# Proteins in the cytoplasmic extract of Drosophila L2-4 cultured cells (rows 1–185 of 3330)

Drosophila L2-4 cells, a line from the Schneider S2 lineage, were grown with or without a synthetic DNA-mimicking foldamer for 48 hours. They were then split with a commercial kit into cytoplasmic, membrane, soluble nuclear, chromatin-bound and final pellet fractions. This page covers the cytoplasmic extract, with treated and untreated cells considered together. The foldamers carry a charge surface resembling double-stranded DNA and can compete with DNA-binding proteins such as the origin recognition complex.

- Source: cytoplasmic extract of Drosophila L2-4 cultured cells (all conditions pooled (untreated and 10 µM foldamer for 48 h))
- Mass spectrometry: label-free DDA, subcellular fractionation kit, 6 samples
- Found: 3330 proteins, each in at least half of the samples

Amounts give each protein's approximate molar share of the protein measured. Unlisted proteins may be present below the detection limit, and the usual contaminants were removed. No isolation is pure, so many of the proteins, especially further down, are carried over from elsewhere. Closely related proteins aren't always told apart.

| gene name | accession | protein name | abundance (%) | found in |
| --- | --- | --- | --- | --- |
| Act5C | P10987 | Actin-5C | 3.9 | 6/6 |
| Hsp83 | P02828 | Heat shock protein 83 | 2 | 6/6 |
| tsr | P45594 | Cofilin/actin-depolymerizing factor homolog | 1.9 | 6/6 |
| fabp | Q9VGM2 | Fatty acid binding protein, isoform B | 1.9 | 6/6 |
| alphaTub84B/alphaTub84D/alphaTub85E | P06603 | Tubulin alpha-1 chain | 1.3 | 6/6 |
| awd | P08879 | Nucleoside diphosphate kinase | 1.2 | 6/6 |
| Tctp | Q9VGS2 | Translationally-controlled tumor protein homolog | 1.2 | 6/6 |
| Hsc70-4 | P11147 | Heat shock 70 kDa protein cognate 4 | 1.2 | 6/6 |
| eEF1alpha1 | P08736 | Elongation factor 1-alpha 1 | 1.2 | 6/6 |
| 14-3-3epsilon | P92177 | 14-3-3 protein epsilon | 1.1 | 6/6 |
| betaTub56D | Q24560 | Tubulin beta-1 chain | 1.1 | 6/6 |
| RpLP1 | P08570 | Large ribosomal subunit protein P1 | 1.1 | 6/6 |
| RpS27A/RpL40/Ubi-p63E | P15357 | Ubiquitin-ribosomal protein eS31 fusion protein | 1 | 6/6 |
| Chd64 | Q9VZI1 | Transgelin | 0.89 | 6/6 |
| RpS8 | Q8MLY8 | Small ribosomal subunit protein eS8 | 0.89 | 6/6 |
| RpS26 | P13008 | Small ribosomal subunit protein eS26 | 0.75 | 6/6 |
| RpS24 | Q9W229 | 40S ribosomal protein S24 | 0.74 | 6/6 |
| RpL14 | P55841 | Large ribosomal subunit protein eL14 | 0.73 | 6/6 |
| RpL36 | P49630 | Large ribosomal subunit protein eL36 | 0.71 | 6/6 |
| His4 | P84040 | Histone H4 | 0.7 | 6/6 |
| Prx2 | Q9V3P0 | Peroxiredoxin 2 | 0.69 | 6/6 |
| RpL21 | Q9V9M7 | 60S ribosomal protein L21 | 0.69 | 6/6 |
| RpLP0 | P19889 | Large ribosomal subunit protein uL10 | 0.67 | 6/6 |
| RpS18 | P41094 | Small ribosomal subunit protein uS13 | 0.66 | 6/6 |
| Df31 | O16043 | Anon1A4 | 0.64 | 6/6 |
| Fkbp12 | P48375 | Peptidyl-prolyl cis-trans isomerase Fkbp12 | 0.63 | 6/6 |
| RpS9 | P55935 | Small ribosomal subunit protein uS4 | 0.63 | 6/6 |
| RpS3A | P55830 | Small ribosomal subunit protein eS1 | 0.63 | 6/6 |
| RpS25 | P48588 | Small ribosomal subunit protein eS25 | 0.62 | 6/6 |
| RpL18A | P41093 | Large ribosomal subunit protein eL20 | 0.6 | 6/6 |
| RpS16 | Q9W237 | Small ribosomal subunit protein uS9 | 0.6 | 6/6 |
| Nlp | Q27415 | Nucleoplasmin-like protein | 0.58 | 6/6 |
| RpS7 | Q9VA91 | Small ribosomal subunit protein eS7 | 0.58 | 6/6 |
| Argk1 | P48610 | Arginine kinase 1 | 0.57 | 6/6 |
| RpL10Ab | Q9VTP4 | Large ribosomal subunit protein uL1 | 0.55 | 6/6 |
| RpS15Aa | P48149 | Small ribosomal subunit protein uS8A | 0.55 | 6/6 |
| RpS23 | Q8T3U2 | Small ribosomal subunit protein uS12 | 0.51 | 6/6 |
| RpL28 | Q9VZS5 | Large ribosomal subunit protein eL28 | 0.51 | 6/6 |
| eIF4A | Q02748 | Eukaryotic initiation factor 4A | 0.5 | 6/6 |
| Gapdh2 | P07487 | Glyceraldehyde-3-phosphate dehydrogenase 2 | 0.49 | 6/6 |
| His2B | P02283 | Histone H2B | 0.48 | 6/6 |
| RpS3 | Q06559 | Small ribosomal subunit protein uS3 | 0.48 | 6/6 |
| RpS19a | P39018 | Small ribosomal subunit protein eS19A | 0.47 | 6/6 |
| RpL34a | Q9VBH8 | 60S ribosomal protein L34 | 0.47 | 6/6 |
| eEF1gamma | Q9NJH0 | Elongation factor 1-gamma | 0.47 | 6/6 |
| RpL13 | P41126 | Large ribosomal subunit protein eL13 | 0.47 | 6/6 |
| RpL26 | Q9VVU2 | GEO07453p1 | 0.47 | 6/6 |
| RpS14b/RpS14a | C0HKA1 | Small ribosomal subunit protein uS11B | 0.47 | 6/6 |
| RpL7 | P32100 | Large ribosomal subunit protein uL30 | 0.46 | 6/6 |
| Arf1 | P61209 | ADP-ribosylation factor 1 | 0.46 | 6/6 |
| RpL35 | Q9W499 | 60S ribosomal protein L35 | 0.45 | 6/6 |
| eEF5 | Q9GU68 | Eukaryotic translation initiation factor 5A | 0.45 | 6/6 |
| Cyp1 | P25007 | Peptidyl-prolyl cis-trans isomerase | 0.45 | 6/6 |
| RpLP2 | P05389 | Large ribosomal subunit protein P2 | 0.44 | 6/6 |
| RpL11 | P46222 | Large ribosomal subunit protein uL5 | 0.44 | 6/6 |
| RpL18 | Q9VS34 | Large ribosomal subunit protein eL18 | 0.43 | 6/6 |
| RpS2 | P31009 | Small ribosomal subunit protein uS5 | 0.43 | 6/6 |
| 14-3-3zeta | P29310 | 14-3-3 protein zeta | 0.42 | 6/6 |
| smt3 | O97102 | Small ubiquitin-related modifier | 0.42 | 6/6 |
| RpS4 | P41042 | Small ribosomal subunit protein eS4 | 0.41 | 6/6 |
| RpL23 | P48159 | Large ribosomal subunit protein uL14 | 0.41 | 6/6 |
| RpL31 | Q9V597 | Large ribosomal subunit protein eL31 | 0.41 | 6/6 |
| RpL5 | Q9W5R8 | Large ribosomal subunit protein uL18 | 0.4 | 6/6 |
| RpL4 | P09180 | Large ribosomal subunit protein uL4 | 0.39 | 6/6 |
| eEF2 | P13060 | Eukaryotic translation elongation factor 2 | 0.38 | 6/6 |
| Nacalpha | Q94518 | Nascent polypeptide-associated complex subunit alpha | 0.38 | 6/6 |
| RpL27 | Q9VBN5 | 60S ribosomal protein L27 | 0.38 | 6/6 |
| RpL24 | Q9VJY6 | Large ribosomal subunit protein eL24 | 0.38 | 6/6 |
| RpL6 | Q9V9W2 | 60S ribosomal protein L6 | 0.37 | 6/6 |
| RpS28b | Q9W334 | Small ribosomal subunit protein eS28 | 0.37 | 6/6 |
| RpL35A | Q9VNB9 | 60S ribosomal protein L35a | 0.37 | 6/6 |
| RpS13 | Q03334 | Small ribosomal subunit protein uS15 | 0.37 | 6/6 |
| RpL27A | P41092 | Large ribosomal subunit protein uL15 | 0.37 | 6/6 |
| chic | P25843 | Profilin | 0.37 | 6/6 |
| RpL30 | Q9VJ19 | 60S ribosomal protein L30 | 0.37 | 6/6 |
| RpL32 | P04359 | Large ribosomal subunit protein eL32 | 0.37 | 6/6 |
| RpL9 | P50882 | Large ribosomal subunit protein uL6 | 0.36 | 6/6 |
| RpL7A | P46223 | Large ribosomal subunit protein eL8 | 0.36 | 6/6 |
| ERp60 | Q3YMU0 | Protein disulfide-isomerase | 0.35 | 6/6 |
| RpS6 | P29327 | Small ribosomal subunit protein eS6 | 0.34 | 6/6 |
| Trx2 | Q9V429 | Thioredoxin-2 | 0.33 | 6/6 |
| RpS17 | P17704 | Small ribosomal subunit protein eS17 | 0.33 | 6/6 |
| Pdi | P54399 | Protein disulfide-isomerase | 0.33 | 6/6 |
| Eno | P15007 | Enolase | 0.33 | 6/6 |
| RpL23A | Q9W0A8 | FI01658p | 0.33 | 6/6 |
| RpS11 | Q0E9B6 | Small ribosomal subunit protein uS17 | 0.32 | 6/6 |
| Ald1 | P07764 | Fructose-bisphosphate aldolase | 0.32 | 6/6 |
| His3 | P02299 | Histone H3 | 0.31 | 6/6 |
| RpS27 | Q9VBU9 | 40S ribosomal protein S27 | 0.3 | 6/6 |
| Gale | Q9W0P5 | UDP-glucose 4-epimerase | 0.29 | 6/6 |
| RpL15 | O17445 | Large ribosomal subunit protein eL15 | 0.29 | 6/6 |
| RpL38 | Q9W5N2 | Large ribosomal subunit protein eL38 | 0.29 | 6/6 |
| Tcp-1zeta | Q9VXQ5 | Chaperonin containing TCP1 subunit 6 | 0.28 | 6/6 |
| Bacc | Q9VQF7 | Bacchus | 0.28 | 6/6 |
| Hop | Q9VPN5 | Stress-induced-phosphoprotein 1 | 0.28 | 6/6 |
| Pgd | P41572 | 6-phosphogluconate dehydrogenase, decarboxylating | 0.27 | 6/6 |
| sqd | Q08473 | RNA-binding protein squid | 0.27 | 6/6 |
| blanks | Q9VRL8 | Blanks | 0.27 | 6/6 |
| sta | P38979 | Small ribosomal subunit protein uS2 | 0.26 | 6/6 |
| RpS10b | Q9VWG3 | Small ribosomal subunit protein eS10B | 0.26 | 6/6 |
| Inos | O97477 | Inositol-3-phosphate synthase | 0.25 | 6/6 |
| RpL12 | Q9W1B9 | 60S ribosomal protein L12 | 0.25 | 6/6 |
| dUTPase | Q9V3I1 | Deoxyuridine 5-triphosphate nucleotidohydrolase | 0.25 | 6/6 |
| RpL3 | O16797 | Large ribosomal subunit protein uL3 | 0.25 | 6/6 |
| CCT8 | Q7K3J0 | CCT-theta | 0.24 | 6/6 |
| GstE6 | A1ZB71 | Glutathione S transferase E6 | 0.24 | 6/6 |
| Pyk | O62619 | Pyruvate kinase | 0.24 | 6/6 |
| Hsc70-3 | P29844 | Endoplasmic reticulum chaperone BiP | 0.24 | 6/6 |
| Gdi | Q9VLB7 | Rab GDP dissociation inhibitor | 0.24 | 6/6 |
| Dmel\CG2852 | Q9W227 | Peptidyl-prolyl cis-trans isomerase | 0.23 | 6/6 |
| RpL22 | P50887 | Large ribosomal subunit protein eL22 | 0.23 | 6/6 |
| BEST:CK00496 | Q9VRP2 | Uncharacterized protein, isoform A | 0.22 | 6/6 |
| eEF1delta | Q9VL18 | Probable elongation factor 1-delta | 0.22 | 6/6 |
| PHGPx | Q9VZQ8 | Glutathione peroxidase | 0.21 | 6/6 |
| Nurf-38 | O77460 | Inorganic pyrophosphatase | 0.21 | 6/6 |
| RpL8 | Q9V3G1 | Large ribosomal subunit protein uL2 | 0.2 | 6/6 |
| Nph | Q9VAC4 | GEO09167p1 | 0.2 | 6/6 |
| Idh | Q7KUB0 | Isocitrate dehydrogenase | 0.2 | 6/6 |
| RpL13A | Q9VNE9 | Large ribosomal subunit protein uL13 | 0.2 | 6/6 |
| capt | Q9VPX7 | Capulet, isoform A | 0.2 | 6/6 |
| TER94 | Q7KN62 | Transitional endoplasmic reticulum ATPase TER94 | 0.2 | 6/6 |
| RpL17 | Q9W3W8 | Large ribosomal subunit protein uL22 | 0.2 | 6/6 |
| Ran | Q9VZ23 | GTP-binding nuclear protein Ran | 0.19 | 6/6 |
| Calr | P29413 | Calreticulin | 0.19 | 6/6 |
| regucalcin | Q9VYR1 | Regucalcin homologue | 0.18 | 6/6 |
| eEF1beta | O96827 | Probable elongation factor 1-beta | 0.18 | 6/6 |
| Rack1 | O18640 | Small ribosomal subunit protein RACK1 | 0.18 | 6/6 |
| RpL19 | P36241 | Large ribosomal subunit protein eL19 | 0.18 | 6/6 |
| RhoGDI | Q9VW59 | Rho GDP-dissociation inhibitor 3 | 0.18 | 6/6 |
| Hsp68 | O97125 | Heat shock protein 68 | 0.18 | 6/6 |
| bic | Q7KM15 | Transcription factor BTF3 | 0.17 | 6/6 |
| porin | Q94920 | Voltage-dependent anion-selective channel | 0.17 | 6/6 |
| Fim | O61604 | Fimbrin | 0.17 | 6/6 |
| BcDNA:RE18604 | A1ZB80 | FI06482p | 0.17 | 6/6 |
| Nap1 | Q9W1G7 | LD21576p | 0.17 | 6/6 |
| Hsc70Cb | Q9VUC1 | Hsc70Cb, isoform A | 0.17 | 6/6 |
| AnxB10 | P22465 | Annexin B10 | 0.17 | 6/6 |
| RpS12 | P80455 | Small ribosomal subunit protein eS12 | 0.17 | 6/6 |
| Rab11 | O18335 | Rab11 | 0.17 | 6/6 |
| Moe | M9PHG2 | Moesin/ezrin/radixin homolog 1 | 0.16 | 6/6 |
| Vha68-2 | Q27331 | V-type proton ATPase catalytic subunit A isoform 2 | 0.16 | 6/6 |
| Shmt | B7Z0X1 | Serine hydroxymethyltransferase | 0.15 | 6/6 |
| pAbp | P21187 | Polyadenylate-binding protein | 0.15 | 6/6 |
| Taldo | Q9W1G0 | Probable transaldolase | 0.15 | 6/6 |
| REG | Q9V3P3 | LD45860p | 0.15 | 6/6 |
| Sod1 | P61851 | Superoxide dismutase [Cu-Zn] | 0.15 | 6/6 |
| Cct5 | Q7KKI0 | CCT-epsilon | 0.15 | 6/6 |
| RpS15 | Q7JZW2 | 40S ribosomal protein S15 | 0.15 | 6/6 |
| Fkbp59 | Q9VL78 | FK506-binding protein 59 | 0.15 | 6/6 |
| Uba1 | Q8T0L3 | Ubiquitin-activating enzyme E1 | 0.15 | 6/6 |
| AnxB9 | P22464 | Annexin B9 | 0.15 | 6/6 |
| Men | Q2QBM1 | Malic enzyme | 0.14 | 6/6 |
| Hsp60A | O02649 | Heat shock protein 60A | 0.14 | 6/6 |
| sesB | Q26365 | ADP,ATP carrier protein | 0.14 | 6/6 |
| Tkt | Q9VHN7 | transketolase | 0.14 | 6/6 |
| Vha26 | P54611 | V-type proton ATPase subunit E | 0.14 | 6/6 |
| Tcp-1eta | Q9VHL2 | T-complex protein 1 subunit eta | 0.14 | 6/6 |
| AlaRS | Q9VLM8 | Alanine--tRNA ligase, cytoplasmic | 0.14 | 6/6 |
| Dmel\CG10527 | Q9W2M4 | Farnesoic acid O-methyl transferase domain-containing protein | 0.13 | 6/6 |
| CCT3 | P48605 | T-complex protein 1 subunit gamma | 0.13 | 6/6 |
| La | P40796 | La protein homolog | 0.13 | 6/6 |
| RpS5a/RpS5b | Q24186 | Small ribosomal subunit protein uS7A | 0.13 | 6/6 |
| Fkbp39 | P54397 | 39 kDa FK506-binding nuclear protein | 0.13 | 6/6 |
| CCT2 | Q9W392 | CCT-beta | 0.12 | 6/6 |
| Trxr1 | P91938 | Thioredoxin reductase 1, mitochondrial | 0.12 | 6/6 |
| Vha55 | P31409 | V-type proton ATPase subunit B | 0.12 | 6/6 |
| PCNA | P17917 | Proliferating cell nuclear antigen | 0.12 | 6/6 |
| Clic | Q9VY78 | Chloride intracellular channel Clic | 0.12 | 6/6 |
| Prosalpha7 | Q9V5C6 | Proteasome subunit alpha type-3 | 0.12 | 6/6 |
| Cndp2 | Q8MT58 | Carnosine dipeptidase 2, isoform A | 0.12 | 6/6 |
| Grx3 | Q9VJZ6 | LD40224p | 0.12 | 5/6 |
| GstD1 | P20432 | Glutathione S-transferase D1 | 0.12 | 6/6 |
| BcDNA:RE63412 | M9PG40 | E2 ubiquitin-conjugating enzyme | 0.11 | 5/6 |
| ATPsynbeta | Q05825 | ATP synthase subunit beta, mitochondrial | 0.11 | 6/6 |
| HmgD | Q05783 | High mobility group protein D | 0.11 | 6/6 |
| SerRS | Q9VQL1 | Seryl-tRNA synthetase | 0.11 | 6/6 |
| mod | P13469 | DNA-binding protein modulo | 0.11 | 6/6 |
| RpL37-1 | Q9VXX8 | Large ribosomal subunit protein eL37A | 0.11 | 5/6 |
| DppIII | Q9VHR8 | Dipeptidyl peptidase 3 | 0.11 | 6/6 |
| betaTub60D | A0A0B4LGH1 | Tubulin beta chain | 0.11 | 6/6 |
| fax | Q95RI5 | Failed axon connections | 0.11 | 6/6 |
| RpL36A | Q9VLT7 | IP17351p | 0.11 | 5/6 |
| CCT1 | P12613 | T-complex protein 1 subunit alpha | 0.11 | 6/6 |
| dHspB8 | Q9VWG1 | LD37169p | 0.11 | 6/6 |
| Clc | Q9VWA1 | Clathrin light chain | 0.11 | 6/6 |

The most abundant proteins are the usual soluble cytoplasmic workhorses: actin, the chaperones Hsp83 and Hsc70-4, cofilin, tubulin, elongation factor 1-alpha and many ribosomal proteins. Histones H4 and H2B are also among the top rows, which points to some nuclear carryover into this fraction.